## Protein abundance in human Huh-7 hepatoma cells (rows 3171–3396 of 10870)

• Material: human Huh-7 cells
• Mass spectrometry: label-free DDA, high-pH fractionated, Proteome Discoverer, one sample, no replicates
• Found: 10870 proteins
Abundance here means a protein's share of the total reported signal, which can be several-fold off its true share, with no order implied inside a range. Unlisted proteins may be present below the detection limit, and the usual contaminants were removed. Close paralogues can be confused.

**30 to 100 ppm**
{"Gene": "AAR2", "Description": "Protein AAR2 homolog"}
{"Gene": "AASDHPPT", "Description": "L-aminoadipate-semialdehyde dehydrogenase-phosphopantetheinyl transferase"}
{"Gene": "ABRAXAS2", "Description": "BRISC complex subunit Abraxas 2"}
{"Gene": "ADPRS", "Description": "ADP-ribosylhydrolase ARH3"}
{"Gene": "AFG2A", "Description": "ATPase family gene 2 protein homolog A"}
{"Gene": "AGT", "Description": "Angiotensinogen"}
{"Gene": "AIDA", "Description": "Axin interactor, dorsalization-associated protein"}
{"Gene": "AIFM2", "Description": "Ferroptosis suppressor protein 1"}
{"Gene": "ALDH1A2", "Description": "Retinal dehydrogenase 2"}
{"Gene": "ANKRD17", "Description": "Ankyrin repeat domain-containing protein 17"}
{"Gene": "ANKRD52", "Description": "Serine/threonine-protein phosphatase 6 regulatory ankyrin repeat subunit C"}
{"Gene": "ANKS1A", "Description": "Ankyrin repeat and SAM domain-containing protein 1A"}
{"Gene": "APBB1", "Description": "Amyloid beta precursor protein binding family B member 1"}
{"Gene": "APOL2", "Description": "Apolipoprotein L2"}
{"Gene": "ARF5", "Description": "ADP-ribosylation factor 5"}
{"Gene": "ARID1B", "Description": "AT-rich interactive domain-containing protein 1B"}
{"Gene": "ATG16L1", "Description": "Autophagy-related protein 16-1"}
{"Gene": "ATG3", "Description": "Ubiquitin-like-conjugating enzyme ATG3"}
{"Gene": "ATR", "Description": "Serine/threonine-protein kinase ATR"}
{"Gene": "ATRN", "Description": "Attractin"}
{"Gene": "BPGM", "Description": "Bisphosphoglycerate mutase"}
{"Gene": "BRD8", "Description": "Bromodomain-containing protein 8"}
{"Gene": "BRI3BP", "Description": "BRI3-binding protein"}
{"Gene": "BRK1", "Description": "Protein BRICK1"}
{"Gene": "BUD31", "Description": "Protein BUD31 homolog"}
{"Gene": "C6orf89", "Description": "Bombesin receptor-activated protein C6orf89"}
{"Gene": "CADM1", "Description": "Cell adhesion molecule 1"}
{"Gene": "CALCOCO2", "Description": "Calcium-binding and coiled-coil domain-containing protein 2"}
{"Gene": "CASP6", "Description": "Caspase-6"}
{"Gene": "CASP7", "Description": "Caspase-7"}
{"Gene": "CBX8", "Description": "Chromobox protein homolog 8"}
{"Gene": "CCDC12", "Description": "Coiled-coil domain-containing protein 12"}
{"Gene": "CCDC91", "Description": "Coiled-coil domain-containing protein 91"}
{"Gene": "CCNB1", "Description": "G2/mitotic-specific cyclin-B1"}
{"Gene": "CD9", "Description": "CD9 antigen"}
{"Gene": "CDC27", "Description": "Cell division cycle protein 27 homolog"}
{"Gene": "CDCA2", "Description": "Cell division cycle-associated protein 2"}
{"Gene": "CDK12", "Description": "Cyclin-dependent kinase 12"}
{"Gene": "CEP192", "Description": "Centrosomal protein of 192 kDa"}
{"Gene": "CES1", "Description": "Liver carboxylesterase 1"}
{"Gene": "CFAP20", "Description": "Cilia- and flagella-associated protein 20"}
{"Gene": "CHAF1A", "Description": "Chromatin assembly factor 1 subunit A"}
{"Gene": "CHMP3", "Description": "Charged multivesicular body protein 3"}
{"Gene": "CKAP2", "Description": "Cytoskeleton-associated protein 2"}
{"Gene": "CLP1", "Description": "Polyribonucleotide 5'-hydroxyl-kinase Clp1"}
{"Gene": "CNOT7", "Description": "CCR4-NOT transcription complex subunit 7"}
{"Gene": "COL5A2", "Description": "Collagen alpha-2(V) chain"}
{"Gene": "COX20", "Description": "Cytochrome c oxidase assembly protein COX20, mitochondrial"}
{"Gene": "CTDP1", "Description": "RNA polymerase II subunit A C-terminal domain phosphatase"}
{"Gene": "DAB2", "Description": "Disabled homolog 2"}
{"Gene": "DCAF1", "Description": "DDB1- and CUL4-associated factor 1"}
{"Gene": "DGKZ", "Description": "Diacylglycerol kinase zeta"}
{"Gene": "DHODH", "Description": "Dihydroorotate dehydrogenase (quinone), mitochondrial"}
{"Gene": "DHPS", "Description": "Deoxyhypusine synthase"}
{"Gene": "DHRS4", "Description": "Dehydrogenase/reductase SDR family member 4"}
{"Gene": "DMAP1", "Description": "DNA methyltransferase 1-associated protein 1"}
{"Gene": "DNAJC21", "Description": "DnaJ homolog subfamily C member 21"}
{"Gene": "DPH7", "Description": "Diphthine methyltransferase"}
{"Gene": "ECT2", "Description": "Protein ECT2"}
{"Gene": "EFHD2", "Description": "EF-hand domain-containing protein D2"}
{"Gene": "ELF1", "Description": "ETS-related transcription factor Elf-1"}
{"Gene": "ENOPH1", "Description": "Enolase-phosphatase E1"}
{"Gene": "EP300", "Description": "Histone acetyltransferase p300"}
{"Gene": "EXOSC2", "Description": "Exosome complex component RRP4"}
{"Gene": "FAHD1", "Description": "Oxaloacetate tautomerase FAHD1, mitochondrial"}
{"Gene": "FAM13A", "Description": "Protein FAM13A"}
{"Gene": "FASTKD2", "Description": "FAST kinase domain-containing protein 2, mitochondrial"}
{"Gene": "FBXO30", "Description": "F-box only protein 30"}
{"Gene": "FBXO38", "Description": "F-box only protein 38"}
{"Gene": "FOXRED1", "Description": "FAD-dependent oxidoreductase domain-containing protein 1"}
{"Gene": "FRK", "Description": "Tyrosine-protein kinase FRK"}
{"Gene": "GAS2", "Description": "Growth arrest-specific protein 2"}
{"Gene": "GATA6", "Description": "Transcription factor GATA-6"}
{"Gene": "GCC1", "Description": "GRIP and coiled-coil domain-containing protein 1"}
{"Gene": "GDAP1", "Description": "Ganglioside-induced differentiation-associated protein 1"}
{"Gene": "GNAQ", "Description": "Guanine nucleotide-binding protein G(q) subunit alpha"}
{"Gene": "GOSR2", "Description": "Golgi SNAP receptor complex member 2"}
{"Gene": "GPD1L", "Description": "Glycerol-3-phosphate dehydrogenase 1-like protein"}
{"Gene": "GPX4", "Description": "Phospholipid hydroperoxide glutathione peroxidase GPX4"}
{"Gene": "GTF3C2", "Description": "General transcription factor 3C polypeptide 2"}
{"Gene": "GTPBP10", "Description": "GTP-binding protein 10"}
{"Gene": "HEATR5B", "Description": "HEAT repeat-containing protein 5B"}
{"Gene": "HIF1AN", "Description": "Hypoxia-inducible factor 1-alpha inhibitor"}
{"Gene": "HMGCL", "Description": "Hydroxymethylglutaryl-CoA lyase, mitochondrial"}
{"Gene": "HOOK1", "Description": "Protein Hook homolog 1"}
{"Gene": "HPCAL1", "Description": "Hippocalcin-like protein 1"}
{"Gene": "INPP5D", "Description": "Phosphatidylinositol 3,4,5-trisphosphate 5-phosphatase 1"}
{"Gene": "IRF2BP1", "Description": "Interferon regulatory factor 2-binding protein 1"}
{"Gene": "IVNS1ABP", "Description": "Influenza virus NS1A-binding protein"}
{"Gene": "KANK1", "Description": "KN motif and ankyrin repeat domain-containing protein 1"}
{"Gene": "KIF14", "Description": "Kinesin-like protein KIF14"}
{"Gene": "KNL1", "Description": "Outer kinetochore KNL1 complex subunit KNL1"}
{"Gene": "KNTC1", "Description": "Kinetochore-associated protein 1"}
{"Gene": "KRI1", "Description": "Protein KRI1 homolog"}
{"Gene": "LLGL2", "Description": "LLGL scribble cell polarity complex component 2"}
{"Gene": "LNPK", "Description": "Endoplasmic reticulum junction formation protein lunapark"}
{"Gene": "LRRC8A", "Description": "Volume-regulated anion channel subunit LRRC8A"}
{"Gene": "LSM12", "Description": "Protein LSM12"}
{"Gene": "MAK16", "Description": "Protein MAK16 homolog"}
{"Gene": "MAP3K20", "Description": "Mitogen-activated protein kinase kinase kinase 20"}
{"Gene": "MARCKSL1", "Description": "MARCKS-related protein"}
{"Gene": "MCAM", "Description": "Cell surface glycoprotein MUC18"}
{"Gene": "MCC", "Description": "Colorectal mutant cancer protein"}
{"Gene": "MECP2", "Description": "Methyl-CpG-binding protein 2"}
{"Gene": "METTL1", "Description": "tRNA (guanine-N(7)-)-methyltransferase"}
{"Gene": "MGAT1", "Description": "Alpha-1,3-mannosyl-glycoprotein 2-beta-N-acetylglucosaminyltransferase"}
{"Gene": "MPC2", "Description": "Mitochondrial pyruvate carrier 2"}
{"Gene": "MRPL17", "Description": "Large ribosomal subunit protein bL17m"}
{"Gene": "MRPL22", "Description": "Large ribosomal subunit protein uL22m"}
{"Gene": "MRPL27", "Description": "Large ribosomal subunit protein bL27m"}
{"Gene": "MRPS28", "Description": "Small ribosomal subunit protein bS1m"}
{"Gene": "MRPS30", "Description": "Large ribosomal subunit protein mL65"}
{"Gene": "MRPS35", "Description": "Small ribosomal subunit protein mS35"}
{"Gene": "MRPS6", "Description": "Small ribosomal subunit protein bS6m"}
{"Gene": "MSI1", "Description": "RNA-binding protein Musashi homolog 1"}
{"Gene": "MSMO1", "Description": "Methylsterol monooxygenase 1"}
{"Gene": "MTMR6", "Description": "Phosphatidylinositol-3,5-bisphosphate 3-phosphatase MTMR6"}
{"Gene": "MTX2", "Description": "Metaxin-2"}
{"Gene": "MYLK", "Description": "Myosin light chain kinase, smooth muscle"}
{"Gene": "NAA16", "Description": "N-alpha-acetyltransferase 16, NatA auxiliary subunit"}
{"Gene": "NBEAL2", "Description": "Neurobeachin-like protein 2"}
{"Gene": "NBN", "Description": "Nibrin"}
{"Gene": "NCK2", "Description": "Cytoplasmic protein NCK2"}
{"Gene": "NDC1", "Description": "Nucleoporin NDC1"}
{"Gene": "NDUFAF1", "Description": "Complex I intermediate-associated protein 30, mitochondrial"}
{"Gene": "NDUFAF2", "Description": "NADH dehydrogenase [ubiquinone] 1 alpha subcomplex assembly factor 2"}
{"Gene": "NDUFB4", "Description": "NADH dehydrogenase [ubiquinone] 1 beta subcomplex subunit 4"}
{"Gene": "NECAP2", "Description": "Adaptin ear-binding coat-associated protein 2"}
{"Gene": "NFRKB", "Description": "Nuclear factor related to kappa-B-binding protein"}
{"Gene": "NGLY1", "Description": "Peptide-N(4)-(N-acetyl-beta-glucosaminyl)asparagine amidase"}
{"Gene": "NHERF2", "Description": "Na(+)/H(+) exchange regulatory cofactor NHE-RF2"}
{"Gene": "NHLRC2", "Description": "NHL repeat-containing protein 2"}
{"Gene": "NOA1", "Description": "Nitric oxide-associated protein 1"}
{"Gene": "NOL8", "Description": "Nucleolar protein 8"}
{"Gene": "NUB1", "Description": "NEDD8 ultimate buster 1"}
{"Gene": "NUP58", "Description": "Nucleoporin p58/p45"}
{"Gene": "OCIAD1", "Description": "OCIA domain-containing protein 1"}
{"Gene": "OFD1", "Description": "Centriole and centriolar satellite protein OFD1"}
{"Gene": "OGFR", "Description": "Opioid growth factor receptor"}
{"Gene": "ORC3", "Description": "Origin recognition complex subunit 3"}
{"Gene": "OSBPL9", "Description": "Oxysterol-binding protein-related protein 9"}
{"Gene": "PARD6B", "Description": "Partitioning defective 6 homolog beta"}
{"Gene": "PARVA", "Description": "Alpha-parvin"}
{"Gene": "PEX1", "Description": "Peroxisomal ATPase PEX1"}
{"Gene": "PEX19", "Description": "Peroxisomal biogenesis factor 19"}
{"Gene": "PFDN6", "Description": "Prefoldin subunit 6"}
{"Gene": "PHF6", "Description": "PHD finger protein 6"}
{"Gene": "PIK3C3", "Description": "Phosphatidylinositol 3-kinase catalytic subunit type 3"}
{"Gene": "PITHD1", "Description": "PITH domain-containing protein 1"}
{"Gene": "PM20D2", "Description": "Xaa-Arg dipeptidase"}
{"Gene": "PNKP", "Description": "Bifunctional polynucleotide phosphatase/kinase"}
{"Gene": "PPCS", "Description": "Phosphopantothenate--cysteine ligase"}
{"Gene": "PPIF", "Description": "Peptidyl-prolyl cis-trans isomerase F, mitochondrial"}
{"Gene": "PPP1R13L", "Description": "RelA-associated inhibitor"}
{"Gene": "PRC1", "Description": "Protein regulator of cytokinesis 1"}
{"Gene": "PRKD1", "Description": "Serine/threonine-protein kinase D1"}
{"Gene": "PTPN2", "Description": "Tyrosine-protein phosphatase non-receptor type 2"}
{"Gene": "QTRT2", "Description": "Queuine tRNA-ribosyltransferase accessory subunit 2"}
{"Gene": "RAB35", "Description": "Ras-related protein Rab-35"}
{"Gene": "RAF1", "Description": "RAF proto-oncogene serine/threonine-protein kinase"}
{"Gene": "RALB", "Description": "Ras-related protein Ral-B"}
{"Gene": "RALBP1", "Description": "RalA-binding protein 1"}
{"Gene": "RANBP9", "Description": "Ran-binding protein 9"}
{"Gene": "RASAL2", "Description": "Ras GTPase-activating protein nGAP"}
{"Gene": "RCL1", "Description": "RNA 3'-terminal phosphate cyclase-like protein"}
{"Gene": "RHOB", "Description": "Rho-related GTP-binding protein RhoB"}
{"Gene": "RHOT2", "Description": "Mitochondrial Rho GTPase 2"}
{"Gene": "RNF126", "Description": "E3 ubiquitin-protein ligase RNF126"}
{"Gene": "RPL26", "Description": "Large ribosomal subunit protein uL24"}
{"Gene": "RPS6KA4", "Description": "Ribosomal protein S6 kinase alpha-4"}
{"Gene": "RSBN1L", "Description": "Lysine-specific demethylase RSBN1L"}
{"Gene": "SCLY", "Description": "Selenocysteine lyase"}
{"Gene": "SDF2L1", "Description": "Stromal cell-derived factor 2-like protein 1"}
{"Gene": "SEC24B", "Description": "Protein transport protein Sec24B"}
{"Gene": "SFXN4", "Description": "Sideroflexin-4"}
{"Gene": "SHC1", "Description": "SHC-transforming protein 1"}
{"Gene": "SIRPA", "Description": "Tyrosine-protein phosphatase non-receptor type substrate 1"}
{"Gene": "SIVA1", "Description": "Apoptosis regulatory protein Siva"}
{"Gene": "SLC25A11", "Description": "Mitochondrial 2-oxoglutarate/malate carrier protein"}
{"Gene": "SLC38A10", "Description": "Solute carrier family 38 member 10"}
{"Gene": "SLC44A1", "Description": "Choline transporter-like protein 1"}
{"Gene": "SMPDL3B", "Description": "Acid sphingomyelinase-like phosphodiesterase 3b"}
{"Gene": "SNAP23", "Description": "Synaptosomal-associated protein 23"}
{"Gene": "SNAP29", "Description": "Synaptosomal-associated protein 29"}
{"Gene": "SNX12", "Description": "Sorting nexin-12"}
{"Gene": "SPCS3", "Description": "Signal peptidase complex subunit 3"}
{"Gene": "SPECC1", "Description": "Cytospin-B"}
{"Gene": "STAM2", "Description": "Signal transducing adapter molecule 2"}
{"Gene": "STAMBP", "Description": "STAM-binding protein"}
{"Gene": "STARD7", "Description": "StAR-related lipid transfer protein 7, mitochondrial"}
{"Gene": "STK10", "Description": "Serine/threonine-protein kinase 10"}
{"Gene": "SUPV3L1", "Description": "ATP-dependent RNA helicase SUPV3L1, mitochondrial"}
{"Gene": "TAOK2", "Description": "Serine/threonine-protein kinase TAO2"}
{"Gene": "TBC1D9B", "Description": "TBC1 domain family member 9B"}
{"Gene": "TCF25", "Description": "Ribosome quality control complex subunit TCF25"}
{"Gene": "TFB1M", "Description": "Dimethyladenosine transferase 1, mitochondrial"}
{"Gene": "THNSL1", "Description": "Threonine synthase-like 1"}
{"Gene": "TIGAR", "Description": "Fructose-2,6-bisphosphatase TIGAR"}
{"Gene": "TIMM29", "Description": "Mitochondrial import inner membrane translocase subunit Tim29"}
{"Gene": "TMEM65", "Description": "Transmembrane protein 65"}
{"Gene": "TOMM7", "Description": "Mitochondrial import receptor subunit TOM7 homolog"}
{"Gene": "TOPBP1", "Description": "DNA topoisomerase 2-binding protein 1"}
{"Gene": "TPM2", "Description": "Tropomyosin beta chain"}
{"Gene": "TRAF4", "Description": "TNF receptor-associated factor 4"}
{"Gene": "TRIO", "Description": "Triple functional domain protein"}
{"Gene": "TSPYL1", "Description": "Testis-specific Y-encoded-like protein 1"}
{"Gene": "TTC27", "Description": "Tetratricopeptide repeat protein 27"}
{"Gene": "TTC28", "Description": "Tetratricopeptide repeat protein 28"}
{"Gene": "UBE2Q1", "Description": "Ubiquitin-conjugating enzyme E2 Q1"}
{"Gene": "UBR3", "Description": "E3 ubiquitin-protein ligase UBR3"}
{"Gene": "UNC119B", "Description": "Protein unc-119 homolog B"}
{"Gene": "UQCRH", "Description": "Cytochrome b-c1 complex subunit 6, mitochondrial"}
{"Gene": "UTP6", "Description": "U3 small nucleolar RNA-associated protein 6 homolog"}
{"Gene": "VAMP3", "Description": "Vesicle-associated membrane protein 3"}
{"Gene": "VPS33A", "Description": "Vacuolar protein sorting-associated protein 33A"}
{"Gene": "VPS36", "Description": "Vacuolar protein-sorting-associated protein 36"}
{"Gene": "VPS51", "Description": "Vacuolar protein sorting-associated protein 51 homolog"}
{"Gene": "WDFY1", "Description": "WD repeat and FYVE domain-containing protein 1"}
{"Gene": "WDR75", "Description": "WD repeat-containing protein 75"}
{"Gene": "WDR82", "Description": "WD repeat-containing protein 82"}
{"Gene": "WTAP", "Description": "Pre-mRNA-splicing regulator WTAP"}
{"Gene": "XRN1", "Description": "5'-3' exoribonuclease 1"}
{"Gene": "ZC3HC1", "Description": "Zinc finger C3HC-type protein 1"}
{"Gene": "ZNF281", "Description": "Zinc finger protein 281"}
{"Gene": "ZNF687", "Description": "Zinc finger protein 687"}
{"Gene": "ZRANB2", "Description": "Zinc finger Ran-binding domain-containing protein 2"}